# fgg – Fgg protein in Danio rerio [Q7ZVG7]

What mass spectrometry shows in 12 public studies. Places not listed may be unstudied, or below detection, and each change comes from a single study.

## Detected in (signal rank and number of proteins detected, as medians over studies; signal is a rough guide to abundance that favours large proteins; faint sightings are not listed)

- heart atrium: no. 67 of 830 (1 study)
- gastrointestinal tract: no. 110 of 1700 (1 study)
- atrium: no. 360 of 5300 (1 study)
- sperm: no. 380 of 4700 (1 study)
- heart: no. 230 of 1200 (1 study)
- heart ventricle: no. 140 of 440 (1 study)
- ventricle: no. 490 of 5000 (1 study)
- eye: no. 320 of 1700 (2 studies, 140 to 510)
- liver: no. 480 of 3000 (2 studies, 220 to 740)
- testis: no. 570 of 1100 (1 study)
- larval trunk: no. 1500 of 5700 (1 study)
- embryo: no. 1400 of 3800 (1 study)

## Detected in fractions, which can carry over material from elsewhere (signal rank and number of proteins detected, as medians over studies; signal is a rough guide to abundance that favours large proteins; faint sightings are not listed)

- heart ventricle, decellularized extracellular matrix: no. 34 of 360 (1 study)
- heart ventricle, half-decellularized extracellular matrix: no. 47 of 370 (1 study)

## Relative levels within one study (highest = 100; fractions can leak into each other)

- fractions of heart ventricle: decellularized extracellular matrix 100, half-decellularized extracellular matrix 55, whole 13

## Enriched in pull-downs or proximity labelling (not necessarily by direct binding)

- fully decellularized vs native whole ventricles [ventricles of adult zebrafish hearts]: 7-fold (n=3)
- half-decellularized vs native whole ventricles [ventricles of adult zebrafish hearts]: 4.6-fold (n=3)